panD Aspartate 1-decarboxylase, Pseudomonas aeruginosa

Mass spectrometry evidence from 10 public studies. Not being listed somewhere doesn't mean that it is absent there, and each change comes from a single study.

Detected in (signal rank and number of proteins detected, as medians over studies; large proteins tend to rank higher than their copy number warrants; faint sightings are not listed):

cultured cells	rank 1100 of 2800 (9 studies, middle half 960 to 1500)
cultured cells (Pseudomonas aeruginosa with Pseudomonas phage phiKZ)	rank 2000 of 3300 (1 study)
intracellular in epithelial cells (Pseudomonas aeruginosa with Homo sapiens)	rank 2300 of 4200 (1 study)

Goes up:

oxaborole-resistant mutant 10 vs wild type, in Pseudomonas aeruginosa cultured in LB medium to early stationary phase: 1.6-fold (n=4)
transition to carbon starvation (immediately after switch) vs 48 h nitrogen starvation, in Pseudomonas aeruginosa UCBPP-PA14 cells in MOPS minimal medium: quantified only in Transition (n=4)
nutrient-replete growth vs 48 h nitrogen starvation, in Pseudomonas aeruginosa UCBPP-PA14 cells in MOPS minimal medium: quantified only in Nutrient replete (n=4)